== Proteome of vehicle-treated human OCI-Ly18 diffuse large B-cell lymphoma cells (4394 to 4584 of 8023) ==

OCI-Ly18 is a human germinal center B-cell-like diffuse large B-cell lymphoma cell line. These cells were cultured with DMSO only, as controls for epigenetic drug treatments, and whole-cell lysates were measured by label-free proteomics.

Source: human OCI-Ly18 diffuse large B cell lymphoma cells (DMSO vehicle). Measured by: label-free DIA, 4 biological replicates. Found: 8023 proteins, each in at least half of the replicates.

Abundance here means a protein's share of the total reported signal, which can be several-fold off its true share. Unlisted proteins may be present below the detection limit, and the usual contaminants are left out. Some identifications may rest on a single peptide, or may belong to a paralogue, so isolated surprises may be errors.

4394. NEPRO	12 ppm
4395. LEF1	12 ppm
4396. BLOC1S4	12 ppm
4397. MSRA	12 ppm
4398. EXTL2	12 ppm
4399. ARID5B	12 ppm
4400. TOPBP1	12 ppm
4401. EFL1	12 ppm
4402. EML3	12 ppm
4403. CEP78	12 ppm
4404. WDR17	12 ppm, found in 2 of 4
4405. MCRIP1	12 ppm
4406. MAP1A	12 ppm
4407. TNKS1BP1	12 ppm
4408. SCYL2	12 ppm
4409. TSSC4	12 ppm
4410. EFR3A	12 ppm
4411. GK	12 ppm
4412. PRXL2A	12 ppm
4413. YJU2	12 ppm
4414. AHCYL2	12 ppm
4415. DHX35	12 ppm
4416. PIP4P1	12 ppm
4417. TTK	12 ppm
4418. DCTN4	12 ppm
4419. HNRNPLL	12 ppm
4420. STX3	12 ppm
4421. RAB11FIP1	12 ppm
4422. RSL24D1	12 ppm
4423. ACTC1	12 ppm
4424. ASCC2	12 ppm
4425. CNTRL	12 ppm
4426. AKR1B10	12 ppm, found in 3 of 4
4427. TRIM21	12 ppm
4428. KANSL2	12 ppm
4429. NEDD4	12 ppm
4430. GTF3C6	12 ppm
4431. ZCCHC3	12 ppm
4432. TAF6	12 ppm
4433. SRR	11 ppm
4434. POLR2M	11 ppm
4435. KATNB1	11 ppm
4436. LANCL2	11 ppm
4437. TRIM32	11 ppm
4438. MTNAP1	11 ppm
4439. ALG5	11 ppm
4440. DPH5	11 ppm
4441. HIRA	11 ppm
4442. FMC1	11 ppm
4443. SIPA1	11 ppm
4444. TMUB1	11 ppm
4445. COTL1	11 ppm
4446. PAAT	11 ppm
4447. ACOT1	11 ppm
4448. SRPK2	11 ppm
4449. CCDC93	11 ppm
4450. MAP7D1	11 ppm
4451. ZNF808	11 ppm
4452. CHML	11 ppm
4453. TMEM102	11 ppm
4454. ECD	11 ppm
4455. LGALS3BP	11 ppm
4456. SNTB2	11 ppm
4457. XPR1	11 ppm
4458. GLCCI1	11 ppm
4459. NBR1	11 ppm
4460. TIMM8B	11 ppm
4461. ARMT1	11 ppm
4462. PHRF1	11 ppm
4463. DTNBP1	11 ppm
4464. STAM2	11 ppm
4465. RECQL5	11 ppm
4466. SEPTIN8	11 ppm
4467. S1PR4	11 ppm
4468. DDA1	11 ppm
4469. LIN54	11 ppm
4470. TBC1D4	11 ppm
4471. ACSS1	11 ppm
4472. RIMKLB	11 ppm
4473. TMEM9B	11 ppm
4474. EMC7	11 ppm
4475. ARAP1	11 ppm
4476. VPS39	11 ppm
4477. KAT8	11 ppm
4478. QRSL1	11 ppm
4479. HRK	11 ppm
4480. RNF25	11 ppm
4481. TSPYL5	11 ppm
4482. CACHD1	11 ppm
4483. HECTD1	11 ppm
4484. COQ6	11 ppm
4485. FAM136A	11 ppm
4486. TRIM4	11 ppm
4487. PIGK	11 ppm
4488. CDS2	11 ppm
4489. PIAS2	11 ppm
4490. BRF1	11 ppm
4491. CIZ1	11 ppm
4492. SPINDOC	11 ppm
4493. ZNF691	11 ppm
4494. ATP11A	11 ppm
4495. COX7A2L	11 ppm
4496. MOCS3	11 ppm
4497. FBXO22	11 ppm
4498. TMX4	11 ppm
4499. TRAPPC1	11 ppm
4500. CRCP	11 ppm
4501. PKP2	11 ppm
4502. LETMD1	11 ppm
4503. TRIP6	11 ppm
4504. RABL2A/RABL2B	11 ppm
4505. ICAM1	11 ppm
4506. CCDC9	11 ppm
4507. NCAM1	11 ppm
4508. SERPINB6	11 ppm
4509. TPMT	11 ppm
4510. LRWD1	11 ppm
4511. SLC4A2	11 ppm
4512. ALCAM	11 ppm
4513. GUSB	11 ppm
4514. EPS15	11 ppm
4515. PIKFYVE	11 ppm
4516. SETDB1	11 ppm
4517. ANLN	11 ppm
4518. TRAPPC6B	11 ppm
4519. PTRH1	11 ppm
4520. ZNF143	11 ppm
4521. SACS	11 ppm
4522. HEBP1	11 ppm
4523. DYNC1LI2	11 ppm
4524. TAF7	11 ppm
4525. STRIP1	11 ppm
4526. MRPL33	11 ppm
4527. HOOK1	11 ppm
4528. DNAJC6	11 ppm
4529. DTD1	11 ppm
4530. FAM234B	11 ppm
4531. SAP30L	11 ppm
4532. GALK2	11 ppm
4533. WDR89	11 ppm
4534. PTTG1IP	11 ppm
4535. GRN	11 ppm
4536. RAD51AP1	11 ppm
4537. MED13	11 ppm
4538. CCM2	11 ppm
4539. EMC10	11 ppm
4540. SMG7	11 ppm
4541. TAF9	11 ppm
4542. PHYHD1	11 ppm
4543. PPM1E	11 ppm
4544. SNIP1	11 ppm
4545. ASB3	11 ppm
4546. FUT8	11 ppm
4547. LIMS1	11 ppm
4548. PIGS	11 ppm
4549. SLC35A4	11 ppm
4550. GNPDA2	11 ppm
4551. KDM5C	11 ppm
4552. CEP192	11 ppm
4553. PFKFB3	11 ppm
4554. CTNNA1	11 ppm
4555. HMCES	11 ppm
4556. UBE2A	11 ppm
4557. PRKACB	11 ppm
4558. FUCA1	11 ppm
4559. EXOG	11 ppm
4560. POFUT1	11 ppm
4561. ATP6V0C	11 ppm
4562. FANCG	11 ppm
4563. STX6	11 ppm
4564. CRELD2	11 ppm
4565. RETSAT	11 ppm
4566. CXADR	11 ppm
4567. ORAI2	11 ppm, found in 3 of 4
4568. CTU2	11 ppm
4569. HIF1AN	11 ppm
4570. ARAF	11 ppm
4571. RAB4A	11 ppm
4572. PDRG1	11 ppm
4573. ABRAXAS1	11 ppm
4574. BAD	11 ppm
4575. PHF23	11 ppm
4576. LIMD1	11 ppm
4577. SMYD3	11 ppm
4578. CDIPT	11 ppm
4579. TMEM256	11 ppm
4580. ERBIN	11 ppm
4581. USF2	10 ppm
4582. EEF1AKMT4	10 ppm
4583. RBM15B	10 ppm
4584. GMEB1	10 ppm